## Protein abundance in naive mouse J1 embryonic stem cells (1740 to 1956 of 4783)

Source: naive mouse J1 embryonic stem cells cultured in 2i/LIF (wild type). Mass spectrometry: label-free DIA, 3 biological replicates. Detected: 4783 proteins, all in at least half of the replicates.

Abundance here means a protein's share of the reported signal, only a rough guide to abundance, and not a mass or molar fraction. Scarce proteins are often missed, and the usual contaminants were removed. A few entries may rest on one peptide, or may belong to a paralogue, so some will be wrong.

{"Rank": 1740, "Symbol": "Cyb5a", "Name": "Cytochrome b5", "Abundance (ppm)": 59}
{"Rank": 1741, "Symbol": "Cluh", "Name": "Clustered mitochondria protein homolog", "Abundance (ppm)": 59}
{"Rank": 1742, "Symbol": "Plrg1", "Name": "Pleiotropic regulator 1", "Abundance (ppm)": 59}
{"Rank": 1743, "Symbol": "Srsf9", "Name": "Serine/arginine-rich splicing factor 9", "Abundance (ppm)": 59}
{"Rank": 1744, "Symbol": "Plaa", "Name": "Phospholipase A-2-activating protein", "Abundance (ppm)": 59}
{"Rank": 1745, "Symbol": "Anln", "Name": "Anillin", "Abundance (ppm)": 59}
{"Rank": 1746, "Symbol": "Eif3m", "Name": "Eukaryotic translation initiation factor 3 subunit M", "Abundance (ppm)": 59}
{"Rank": 1747, "Symbol": "Isy1", "Name": "Pre-mRNA-splicing factor ISY1 homolog", "Abundance (ppm)": 59}
{"Rank": 1748, "Symbol": "Fam162a", "Name": "Protein FAM162A", "Abundance (ppm)": 59}
{"Rank": 1749, "Symbol": "Tmco1", "Name": "Calcium load-activated calcium channel", "Abundance (ppm)": 59}
{"Rank": 1750, "Symbol": "Taf5", "Name": "Transcription initiation factor TFIID subunit 5", "Abundance (ppm)": 59}
{"Rank": 1751, "Symbol": "Idh3b", "Name": "Isocitrate dehydrogenase [NAD] subunit, mitochondrial", "Abundance (ppm)": 59}
{"Rank": 1752, "Symbol": "Noc4l", "Name": "Nucleolar complex protein 4 homolog", "Abundance (ppm)": 58}
{"Rank": 1753, "Symbol": "Spc24", "Name": "Kinetochore protein Spc24", "Abundance (ppm)": 58}
{"Rank": 1754, "Symbol": "Tfam", "Name": "Transcription factor A, mitochondrial", "Abundance (ppm)": 58}
{"Rank": 1755, "Symbol": "Dync1i2", "Name": "Cytoplasmic dynein 1 intermediate chain 2", "Abundance (ppm)": 58}
{"Rank": 1756, "Symbol": "Mrps33", "Name": "Small ribosomal subunit protein mS33", "Abundance (ppm)": 58}
{"Rank": 1757, "Symbol": "Rab5a", "Name": "Ras-related protein Rab-5A", "Abundance (ppm)": 58}
{"Rank": 1758, "Symbol": "Spcs3", "Name": "Signal peptidase complex subunit 3", "Abundance (ppm)": 58}
{"Rank": 1759, "Symbol": "Mydgf", "Name": "Myeloid-derived growth factor", "Abundance (ppm)": 58}
{"Rank": 1760, "Symbol": "Map2k2", "Name": "Dual specificity mitogen-activated protein kinase kinase 2", "Abundance (ppm)": 58}
{"Rank": 1761, "Symbol": "Znf277", "Name": "Zinc finger protein 277", "Abundance (ppm)": 58}
{"Rank": 1762, "Symbol": "Apoe", "Name": "Apolipoprotein E", "Abundance (ppm)": 58}
{"Rank": 1763, "Symbol": "Aco1", "Name": "Cytoplasmic aconitate hydratase", "Abundance (ppm)": 58}
{"Rank": 1764, "Symbol": "Rbm7", "Name": "RNA-binding protein 7", "Abundance (ppm)": 58}
{"Rank": 1765, "Symbol": "Tmx2", "Name": "Thioredoxin-related transmembrane protein 2", "Abundance (ppm)": 58}
{"Rank": 1766, "Symbol": "Sap30", "Name": "Histone deacetylase complex subunit SAP30", "Abundance (ppm)": 58}
{"Rank": 1767, "Symbol": "Slc1a5", "Name": "Amino acid transporter", "Abundance (ppm)": 58}
{"Rank": 1768, "Symbol": "Mtdh", "Name": "Protein LYRIC", "Abundance (ppm)": 58}
{"Rank": 1769, "Symbol": "Ndufb8", "Name": "NADH dehydrogenase [ubiquinone] 1 beta subcomplex subunit 8, mitochondrial", "Abundance (ppm)": 58}
{"Rank": 1770, "Symbol": "Uba3", "Name": "NEDD8-activating enzyme E1 catalytic subunit", "Abundance (ppm)": 58}
{"Rank": 1771, "Symbol": "Mphosph6", "Name": "M-phase phosphoprotein 6", "Abundance (ppm)": 58}
{"Rank": 1772, "Symbol": "Dlg1", "Name": "Disks large homolog 1", "Abundance (ppm)": 58}
{"Rank": 1773, "Symbol": "Msi2", "Name": "RNA-binding protein Musashi homolog 2", "Abundance (ppm)": 58}
{"Rank": 1774, "Symbol": "Grb2", "Name": "Growth factor receptor-bound protein 2", "Abundance (ppm)": 57}
{"Rank": 1775, "Symbol": "Dst", "Name": "Dystonin", "Abundance (ppm)": 57}
{"Rank": 1776, "Symbol": "Acsl1", "Name": "Long-chain-fatty-acid--CoA ligase 1", "Abundance (ppm)": 57}
{"Rank": 1777, "Symbol": "Dnajc21", "Name": "DnaJ homolog subfamily C member 21", "Abundance (ppm)": 57}
{"Rank": 1778, "Symbol": "Dnajb6", "Name": "DnaJ homolog subfamily B member 6", "Abundance (ppm)": 57}
{"Rank": 1779, "Symbol": "Ring1", "Name": "E3 ubiquitin-protein ligase RING1", "Abundance (ppm)": 57}
{"Rank": 1780, "Symbol": "Ago2", "Name": "Protein argonaute-2", "Abundance (ppm)": 57}
{"Rank": 1781, "Symbol": "Tmsb4x", "Name": "Thymosin beta-4", "Abundance (ppm)": 57}
{"Rank": 1782, "Symbol": "Gmfb", "Name": "Glia maturation factor beta", "Abundance (ppm)": 57}
{"Rank": 1783, "Symbol": "Med20", "Name": "Mediator of RNA polymerase II transcription subunit 20", "Abundance (ppm)": 57}
{"Rank": 1784, "Symbol": "Eri1", "Name": "3'-5' exoribonuclease 1", "Abundance (ppm)": 57}
{"Rank": 1785, "Symbol": "Eif2d", "Name": "Eukaryotic translation initiation factor 2D", "Abundance (ppm)": 57}
{"Rank": 1786, "Symbol": "Ptbp2", "Name": "Polypyrimidine tract-binding protein 2", "Abundance (ppm)": 57}
{"Rank": 1787, "Symbol": "Drg2", "Name": "Developmentally-regulated GTP-binding protein 2", "Abundance (ppm)": 57}
{"Rank": 1788, "Symbol": "Acsl3", "Name": "Fatty acid CoA ligase Acsl3", "Abundance (ppm)": 57}
{"Rank": 1789, "Symbol": "Dnm2", "Name": "Dynamin-2", "Abundance (ppm)": 57}
{"Rank": 1790, "Symbol": "Tns3", "Name": "Tensin-3", "Abundance (ppm)": 57}
{"Rank": 1791, "Symbol": "Sfr1", "Name": "Swi5-dependent recombination DNA repair protein 1 homolog", "Abundance (ppm)": 57}
{"Rank": 1792, "Symbol": "Pdk1", "Name": "[Pyruvate dehydrogenase (acetyl-transferring)] kinase isozyme 1, mitochondrial", "Abundance (ppm)": 57}
{"Rank": 1793, "Symbol": "Thyn1", "Name": "Thymocyte nuclear protein 1", "Abundance (ppm)": 57}
{"Rank": 1794, "Symbol": "Yes1", "Name": "Tyrosine-protein kinase Yes", "Abundance (ppm)": 56}
{"Rank": 1795, "Symbol": "Ptk7", "Name": "Inactive tyrosine-protein kinase 7", "Abundance (ppm)": 56}
{"Rank": 1796, "Symbol": "Mrpl13", "Name": "Large ribosomal subunit protein uL13m", "Abundance (ppm)": 56}
{"Rank": 1797, "Symbol": "Nsdhl", "Name": "Sterol-4-alpha-carboxylate 3-dehydrogenase, decarboxylating", "Abundance (ppm)": 56}
{"Rank": 1798, "Symbol": "Taf9", "Name": "Transcription initiation factor TFIID subunit 9", "Abundance (ppm)": 56}
{"Rank": 1799, "Symbol": "Spcs2", "Name": "Signal peptidase complex subunit 2", "Abundance (ppm)": 56}
{"Rank": 1800, "Symbol": "Grsf1", "Name": "G-rich sequence factor 1", "Abundance (ppm)": 56}
{"Rank": 1801, "Symbol": "Coro1b", "Name": "Coronin-1B", "Abundance (ppm)": 56}
{"Rank": 1802, "Symbol": "Dhps", "Name": "Deoxyhypusine synthase", "Abundance (ppm)": 56}
{"Rank": 1803, "Symbol": "Prpf40a", "Name": "Pre-mRNA-processing factor 40 homolog A", "Abundance (ppm)": 56}
{"Rank": 1804, "Symbol": "Rnaseh2c", "Name": "Ribonuclease H2 subunit C", "Abundance (ppm)": 56}
{"Rank": 1805, "Symbol": "Ptcd3", "Name": "Small ribosomal subunit protein mS39", "Abundance (ppm)": 56}
{"Rank": 1806, "Symbol": "Kifbp", "Name": "KIF-binding protein", "Abundance (ppm)": 56}
{"Rank": 1807, "Symbol": "Ppp6r3", "Name": "Serine/threonine-protein phosphatase 6 regulatory subunit 3", "Abundance (ppm)": 56}
{"Rank": 1808, "Symbol": "Rab1a", "Name": "small monomeric GTPase", "Abundance (ppm)": 56}
{"Rank": 1809, "Symbol": "Ctps2", "Name": "CTP synthase 2", "Abundance (ppm)": 56}
{"Rank": 1810, "Symbol": "Hebp1", "Name": "Heme-binding protein 1", "Abundance (ppm)": 56}
{"Rank": 1811, "Symbol": "Ckap4", "Name": "Cytoskeleton-associated protein 4", "Abundance (ppm)": 56}
{"Rank": 1812, "Symbol": "Irf2bp2", "Name": "Interferon regulatory factor 2-binding protein 2", "Abundance (ppm)": 56}
{"Rank": 1813, "Symbol": "Cyfip1", "Name": "Cytoplasmic FMR1-interacting protein 1", "Abundance (ppm)": 56}
{"Rank": 1814, "Symbol": "Nsa2", "Name": "Ribosome biogenesis protein NSA2 homolog", "Abundance (ppm)": 56}
{"Rank": 1815, "Symbol": "Actr1b", "Name": "Beta-centractin", "Abundance (ppm)": 56}
{"Rank": 1816, "Symbol": "Rfc1", "Name": "Replication factor C subunit 1", "Abundance (ppm)": 56}
{"Rank": 1817, "Symbol": "Nup214", "Name": "Nuclear pore complex protein Nup214", "Abundance (ppm)": 55}
{"Rank": 1818, "Symbol": "Suclg2", "Name": "Succinate--CoA ligase [GDP-forming] subunit beta, mitochondrial", "Abundance (ppm)": 55}
{"Rank": 1819, "Symbol": "Fth1", "Name": "Ferritin heavy chain", "Abundance (ppm)": 55}
{"Rank": 1820, "Symbol": "Mrm3", "Name": "rRNA methyltransferase 3, mitochondrial", "Abundance (ppm)": 55}
{"Rank": 1821, "Symbol": "Leo1", "Name": "RNA polymerase-associated protein LEO1", "Abundance (ppm)": 55}
{"Rank": 1822, "Symbol": "Ubr5", "Name": "E3 ubiquitin-protein ligase UBR5", "Abundance (ppm)": 55}
{"Rank": 1823, "Symbol": "Rbm19", "Name": "Probable RNA-binding protein 19", "Abundance (ppm)": 55}
{"Rank": 1824, "Symbol": "Rab1b", "Name": "Ras-related protein Rab-1B", "Abundance (ppm)": 55}
{"Rank": 1825, "Symbol": "Fam25a", "Name": "Protein FAM25A", "Abundance (ppm)": 55}
{"Rank": 1826, "Symbol": "Fam136a", "Name": "Protein FAM136A", "Abundance (ppm)": 55}
{"Rank": 1827, "Symbol": "Mrpl27", "Name": "Large ribosomal subunit protein bL27m", "Abundance (ppm)": 55}
{"Rank": 1828, "Symbol": "Apip", "Name": "Methylthioribulose-1-phosphate dehydratase", "Abundance (ppm)": 55}
{"Rank": 1829, "Symbol": "Gcat", "Name": "2-amino-3-ketobutyrate coenzyme A ligase, mitochondrial", "Abundance (ppm)": 55}
{"Rank": 1830, "Symbol": "Sltm", "Name": "SAFB-like transcription modulator", "Abundance (ppm)": 55}
{"Rank": 1831, "Symbol": "Supv3l1", "Name": "ATP-dependent RNA helicase SUPV3L1, mitochondrial", "Abundance (ppm)": 55}
{"Rank": 1832, "Symbol": "Acaa2", "Name": "3-ketoacyl-CoA thiolase, mitochondrial", "Abundance (ppm)": 55}
{"Rank": 1833, "Symbol": "Ddah2", "Name": "Putative hydrolase DDAH2", "Abundance (ppm)": 55}
{"Rank": 1834, "Symbol": "Mrpl18", "Name": "Large ribosomal subunit protein uL18m", "Abundance (ppm)": 55}
{"Rank": 1835, "Symbol": "Llgl2", "Name": "LLGL scribble cell polarity complex component 2", "Abundance (ppm)": 54}
{"Rank": 1836, "Symbol": "Pgp", "Name": "Glycerol-3-phosphate phosphatase", "Abundance (ppm)": 54}
{"Rank": 1837, "Symbol": "Acyp1", "Name": "Acylphosphatase-1", "Abundance (ppm)": 54}
{"Rank": 1838, "Symbol": "Washc2", "Name": "WASH complex subunit 2", "Abundance (ppm)": 54}
{"Rank": 1839, "Symbol": "Nudt16l1", "Name": "Tudor-interacting repair regulator protein", "Abundance (ppm)": 54}
{"Rank": 1840, "Symbol": "Psmd9", "Name": "26S proteasome non-ATPase regulatory subunit 9", "Abundance (ppm)": 54}
{"Rank": 1841, "Symbol": "Ap1m1", "Name": "AP-1 complex subunit mu-1", "Abundance (ppm)": 54}
{"Rank": 1842, "Symbol": "Cul1", "Name": "Cullin-1", "Abundance (ppm)": 54}
{"Rank": 1843, "Symbol": "Rbbp9", "Name": "Serine hydrolase RBBP9", "Abundance (ppm)": 54}
{"Rank": 1844, "Symbol": "Ncapg", "Name": "Non-SMC condensin I complex, subunit G", "Abundance (ppm)": 54}
{"Rank": 1845, "Symbol": "Sec22b", "Name": "Vesicle-trafficking protein SEC22b", "Abundance (ppm)": 54}
{"Rank": 1846, "Symbol": "Rbm3", "Name": "RNA-binding protein 3", "Abundance (ppm)": 54}
{"Rank": 1847, "Symbol": "Baz2a", "Name": "Bromodomain adjacent to zinc finger domain protein 2A", "Abundance (ppm)": 54}
{"Rank": 1848, "Symbol": "Fads1", "Name": "Acyl-CoA (8-3)-desaturase", "Abundance (ppm)": 54}
{"Rank": 1849, "Symbol": "Pdlim5", "Name": "PDZ and LIM domain protein 5", "Abundance (ppm)": 54}
{"Rank": 1850, "Symbol": "Alg13", "Name": "UDP-N-acetylglucosamine transferase subunit ALG13", "Abundance (ppm)": 54}
{"Rank": 1851, "Symbol": "Gpn3", "Name": "GPN-loop GTPase 3", "Abundance (ppm)": 54}
{"Rank": 1852, "Symbol": "Ostf1", "Name": "Osteoclast-stimulating factor 1", "Abundance (ppm)": 54}
{"Rank": 1853, "Symbol": "Aacs", "Name": "Acetoacetyl-CoA synthetase", "Abundance (ppm)": 54}
{"Rank": 1854, "Symbol": "Vps36", "Name": "Vacuolar protein-sorting-associated protein 36", "Abundance (ppm)": 54}
{"Rank": 1855, "Symbol": "Tomm6", "Name": "Mitochondrial import receptor subunit TOM6 homolog", "Abundance (ppm)": 54}
{"Rank": 1856, "Symbol": "Diaph1", "Name": "Protein diaphanous homolog 1", "Abundance (ppm)": 54}
{"Rank": 1857, "Symbol": "Ppp4r2", "Name": "Serine/threonine-protein phosphatase 4 regulatory subunit 2", "Abundance (ppm)": 54}
{"Rank": 1858, "Symbol": "Nup210", "Name": "Nuclear pore membrane glycoprotein 210", "Abundance (ppm)": 53}
{"Rank": 1859, "Symbol": "Scamp3", "Name": "Secretory carrier-associated membrane protein 3", "Abundance (ppm)": 53}
{"Rank": 1860, "Symbol": "Ncam1", "Name": "Neural cell adhesion molecule 1", "Abundance (ppm)": 53}
{"Rank": 1861, "Symbol": "Map2k1", "Name": "Dual specificity mitogen-activated protein kinase kinase 1", "Abundance (ppm)": 53}
{"Rank": 1862, "Symbol": "Pdcd2", "Name": "Programmed cell death protein 2", "Abundance (ppm)": 53}
{"Rank": 1863, "Symbol": "Skt", "Name": "Sickle tail protein", "Abundance (ppm)": 53}
{"Rank": 1864, "Symbol": "Pck2", "Name": "Phosphoenolpyruvate carboxykinase [GTP], mitochondrial", "Abundance (ppm)": 53}
{"Rank": 1865, "Symbol": "Cul5", "Name": "Cullin-5", "Abundance (ppm)": 53}
{"Rank": 1866, "Symbol": "Wdhd1", "Name": "WD repeat and HMG-box DNA-binding protein 1", "Abundance (ppm)": 53}
{"Rank": 1867, "Symbol": "Utp15", "Name": "U3 small nucleolar RNA-associated protein 15 homolog", "Abundance (ppm)": 53}
{"Rank": 1868, "Symbol": "Sgpl1", "Name": "Sphingosine-1-phosphate lyase 1", "Abundance (ppm)": 53}
{"Rank": 1869, "Symbol": "Ppp4r1", "Name": "Serine/threonine-protein phosphatase 4 regulatory subunit 1", "Abundance (ppm)": 53}
{"Rank": 1870, "Symbol": "Kpna3", "Name": "Importin subunit alpha-4", "Abundance (ppm)": 53}
{"Rank": 1871, "Symbol": "Nup107", "Name": "Nuclear pore complex protein Nup107", "Abundance (ppm)": 53}
{"Rank": 1872, "Symbol": "Lamtor2", "Name": "Ragulator complex protein LAMTOR2", "Abundance (ppm)": 53}
{"Rank": 1873, "Symbol": "Rpp25", "Name": "Ribonuclease P protein subunit p25", "Abundance (ppm)": 53}
{"Rank": 1874, "Symbol": "Chaf1b", "Name": "Chromatin assembly factor 1 subunit B", "Abundance (ppm)": 53}
{"Rank": 1875, "Symbol": "Ddx20", "Name": "Probable ATP-dependent RNA helicase DDX20", "Abundance (ppm)": 53}
{"Rank": 1876, "Symbol": "Dera", "Name": "Deoxyribose-phosphate aldolase", "Abundance (ppm)": 53}
{"Rank": 1877, "Symbol": "Rbm42", "Name": "RNA-binding protein 42", "Abundance (ppm)": 53}
{"Rank": 1878, "Symbol": "Uap1l1", "Name": "UDP-N-acetylhexosamine pyrophosphorylase-like protein 1", "Abundance (ppm)": 53}
{"Rank": 1879, "Symbol": "Luc7l", "Name": "Putative RNA-binding protein Luc7-like 1", "Abundance (ppm)": 53}
{"Rank": 1880, "Symbol": "Hpf1", "Name": "Histone PARylation factor 1", "Abundance (ppm)": 53}
{"Rank": 1881, "Symbol": "Cops4", "Name": "COP9 signalosome complex subunit 4", "Abundance (ppm)": 53}
{"Rank": 1882, "Symbol": "Smc6", "Name": "Structural maintenance of chromosomes protein 6", "Abundance (ppm)": 53}
{"Rank": 1883, "Symbol": "Esrrb", "Name": "Steroid hormone receptor ERR2", "Abundance (ppm)": 53}
{"Rank": 1884, "Symbol": "Mdp1", "Name": "Magnesium-dependent phosphatase 1", "Abundance (ppm)": 53}
{"Rank": 1885, "Symbol": "Ubap2", "Name": "Ubiquitin-associated protein 2", "Abundance (ppm)": 52}
{"Rank": 1886, "Symbol": "Kifc1", "Name": "Kinesin-like protein KIFC1", "Abundance (ppm)": 52}
{"Rank": 1887, "Symbol": "Uqcr10", "Name": "Cytochrome b-c1 complex subunit 9", "Abundance (ppm)": 52}
{"Rank": 1888, "Symbol": "Cks2", "Name": "Cyclin-dependent kinases regulatory subunit 2", "Abundance (ppm)": 52}
{"Rank": 1889, "Symbol": "Mpdu1", "Name": "Mannose-P-dolichol utilization defect 1 protein", "Abundance (ppm)": 52}
{"Rank": 1890, "Symbol": "Nherf1", "Name": "Na(+)/H(+) exchange regulatory cofactor NHE-RF1", "Abundance (ppm)": 52}
{"Rank": 1891, "Symbol": "Cnpy2", "Name": "Protein canopy homolog 2", "Abundance (ppm)": 52}
{"Rank": 1892, "Symbol": "Kank2", "Name": "KN motif and ankyrin repeat domain-containing protein 2", "Abundance (ppm)": 52}
{"Rank": 1893, "Symbol": "Pdia5", "Name": "Protein disulfide-isomerase A5", "Abundance (ppm)": 52}
{"Rank": 1894, "Symbol": "Lmna", "Name": "Prelamin-A/C", "Abundance (ppm)": 52}
{"Rank": 1895, "Symbol": "Rps6ka1", "Name": "Ribosomal protein S6 kinase alpha-1", "Abundance (ppm)": 52}
{"Rank": 1896, "Symbol": "Bop1", "Name": "Ribosome biogenesis protein BOP1", "Abundance (ppm)": 52}
{"Rank": 1897, "Symbol": "Fermt2", "Name": "Fermitin family homolog 2", "Abundance (ppm)": 52}
{"Rank": 1898, "Symbol": "Mrps34", "Name": "Small ribosomal subunit protein mS34", "Abundance (ppm)": 52}
{"Rank": 1899, "Symbol": "Smchd1", "Name": "Structural maintenance of chromosomes flexible hinge domain-containing protein 1", "Abundance (ppm)": 52}
{"Rank": 1900, "Symbol": "Dhx37", "Name": "DEAH (Asp-Glu-Ala-His) box polypeptide 37", "Abundance (ppm)": 52}
{"Rank": 1901, "Symbol": "Lama3", "Name": "Laminin subunit alpha-3", "Abundance (ppm)": 52}
{"Rank": 1902, "Symbol": "Ndufs2", "Name": "NADH dehydrogenase [ubiquinone] iron-sulfur protein 2, mitochondrial", "Abundance (ppm)": 52}
{"Rank": 1903, "Symbol": "Mrpl23", "Name": "Large ribosomal subunit protein uL23m", "Abundance (ppm)": 52}
{"Rank": 1904, "Symbol": "Gls", "Name": "Glutaminase kidney isoform, mitochondrial", "Abundance (ppm)": 52}
{"Rank": 1905, "Symbol": "Ptbp3", "Name": "Polypyrimidine tract-binding protein 3", "Abundance (ppm)": 52}
{"Rank": 1906, "Symbol": "Irf2bpl", "Name": "Probable E3 ubiquitin-protein ligase IRF2BPL", "Abundance (ppm)": 52}
{"Rank": 1907, "Symbol": "Sec61g", "Name": "Protein transport protein Sec61 subunit gamma", "Abundance (ppm)": 52}
{"Rank": 1908, "Symbol": "Lamtor1", "Name": "Ragulator complex protein LAMTOR1", "Abundance (ppm)": 52}
{"Rank": 1909, "Symbol": "Tma16", "Name": "Translation machinery-associated protein 16", "Abundance (ppm)": 52}
{"Rank": 1910, "Symbol": "Elp3", "Name": "Elongator complex protein 3", "Abundance (ppm)": 51}
{"Rank": 1911, "Symbol": "Sec61b", "Name": "Protein transport protein Sec61 subunit beta", "Abundance (ppm)": 51}
{"Rank": 1912, "Symbol": "Phax", "Name": "Phosphorylated adapter RNA export protein", "Abundance (ppm)": 51}
{"Rank": 1913, "Symbol": "Utp11", "Name": "Probable U3 small nucleolar RNA-associated protein 11", "Abundance (ppm)": 51}
{"Rank": 1914, "Symbol": "Mrrf", "Name": "Ribosome-recycling factor, mitochondrial", "Abundance (ppm)": 51}
{"Rank": 1915, "Symbol": "Sall1", "Name": "Sal-like protein 1", "Abundance (ppm)": 51}
{"Rank": 1916, "Symbol": "Rbm34", "Name": "RNA-binding protein 34", "Abundance (ppm)": 51}
{"Rank": 1917, "Symbol": "Ilkap", "Name": "Integrin-linked kinase-associated serine/threonine phosphatase 2C", "Abundance (ppm)": 51}
{"Rank": 1918, "Symbol": "Parn", "Name": "Poly(A)-specific ribonuclease PARN", "Abundance (ppm)": 51}
{"Rank": 1919, "Symbol": "Eif4e2", "Name": "Eukaryotic translation initiation factor 4E type 2", "Abundance (ppm)": 51}
{"Rank": 1920, "Symbol": "Dhodh", "Name": "Dihydroorotate dehydrogenase (quinone), mitochondrial", "Abundance (ppm)": 51}
{"Rank": 1921, "Symbol": "Myo5a", "Name": "Unconventional myosin-Va", "Abundance (ppm)": 51}
{"Rank": 1922, "Symbol": "Hint2", "Name": "Adenosine 5'-monophosphoramidase HINT2", "Abundance (ppm)": 51}
{"Rank": 1923, "Symbol": "Pepd", "Name": "Xaa-Pro dipeptidase", "Abundance (ppm)": 51}
{"Rank": 1924, "Symbol": "Coq3", "Name": "Ubiquinone biosynthesis O-methyltransferase, mitochondrial", "Abundance (ppm)": 51}
{"Rank": 1925, "Symbol": "Mrpl55", "Name": "Large ribosomal subunit protein mL55", "Abundance (ppm)": 51}
{"Rank": 1926, "Symbol": "Prrc2b", "Name": "Protein PRRC2B", "Abundance (ppm)": 51}
{"Rank": 1927, "Symbol": "Kif11", "Name": "Kinesin-like protein KIF11", "Abundance (ppm)": 51}
{"Rank": 1928, "Symbol": "Sec24c", "Name": "SEC24 homolog C, COPII coat complex component", "Abundance (ppm)": 51}
{"Rank": 1929, "Symbol": "Csnk1a1", "Name": "Casein kinase I isoform alpha", "Abundance (ppm)": 51}
{"Rank": 1930, "Symbol": "Rrp9", "Name": "U3 small nucleolar RNA-interacting protein 2", "Abundance (ppm)": 51}
{"Rank": 1931, "Symbol": "Rhebl1", "Name": "GTPase RhebL1", "Abundance (ppm)": 51}
{"Rank": 1932, "Symbol": "Gtf2e1", "Name": "General transcription factor IIE subunit 1", "Abundance (ppm)": 51}
{"Rank": 1933, "Symbol": "Atp6v1g1", "Name": "V-type proton ATPase subunit G 1", "Abundance (ppm)": 51}
{"Rank": 1934, "Symbol": "Zwint", "Name": "Outer kinetochore KNL1 complex subunit ZWINT", "Abundance (ppm)": 51}
{"Rank": 1935, "Symbol": "Ppp6r1", "Name": "Serine/threonine-protein phosphatase 6 regulatory subunit 1", "Abundance (ppm)": 50}
{"Rank": 1936, "Symbol": "Hexa", "Name": "Beta-hexosaminidase subunit alpha", "Abundance (ppm)": 50}
{"Rank": 1937, "Symbol": "Ankrd17", "Name": "Ankyrin repeat domain-containing protein 17", "Abundance (ppm)": 50}
{"Rank": 1938, "Symbol": "Decr1", "Name": "2,4-dienoyl-CoA reductase [(3E)-enoyl-CoA-producing], mitochondrial", "Abundance (ppm)": 50}
{"Rank": 1939, "Symbol": "Smarcb1", "Name": "SWI/SNF-related matrix-associated actin-dependent regulator of chromatin subfamily B member 1", "Abundance (ppm)": 50}
{"Rank": 1940, "Symbol": "Rbpms", "Name": "RNA-binding protein with multiple splicing", "Abundance (ppm)": 50}
{"Rank": 1941, "Symbol": "Nid1", "Name": "Nidogen-1", "Abundance (ppm)": 50}
{"Rank": 1942, "Symbol": "Rrm2", "Name": "Ribonucleoside-diphosphate reductase subunit M2", "Abundance (ppm)": 50}
{"Rank": 1943, "Symbol": "Cdk13", "Name": "Cyclin-dependent kinase 13", "Abundance (ppm)": 50}
{"Rank": 1944, "Symbol": "Ccdc25", "Name": "Coiled-coil domain-containing protein 25", "Abundance (ppm)": 50}
{"Rank": 1945, "Symbol": "Ptpn6", "Name": "Tyrosine-protein phosphatase non-receptor type 6", "Abundance (ppm)": 50}
{"Rank": 1946, "Symbol": "Ctdp1", "Name": "RNA polymerase II subunit A C-terminal domain phosphatase", "Abundance (ppm)": 50}
{"Rank": 1947, "Symbol": "Xpo5", "Name": "Exportin-5", "Abundance (ppm)": 50}
{"Rank": 1948, "Symbol": "Shc1", "Name": "SHC-transforming protein 1", "Abundance (ppm)": 50}
{"Rank": 1949, "Symbol": "Map1s", "Name": "Microtubule-associated protein 1S", "Abundance (ppm)": 50}
{"Rank": 1950, "Symbol": "Stmn2", "Name": "Stathmin-2", "Abundance (ppm)": 50}
{"Rank": 1951, "Symbol": "Ndrg3", "Name": "Protein NDRG3", "Abundance (ppm)": 50}
{"Rank": 1952, "Symbol": "Vamp3", "Name": "Vesicle-associated membrane protein 3", "Abundance (ppm)": 50}
{"Rank": 1953, "Symbol": "Lss", "Name": "Lanosterol synthase", "Abundance (ppm)": 50}
{"Rank": 1954, "Symbol": "Nelfb", "Name": "Negative elongation factor B", "Abundance (ppm)": 50}
{"Rank": 1955, "Symbol": "Timm17b", "Name": "Mitochondrial import inner membrane translocase subunit Tim17-B", "Abundance (ppm)": 50}
{"Rank": 1956, "Symbol": "Lsm1", "Name": "U6 snRNA-associated Sm-like protein LSm1", "Abundance (ppm)": 50}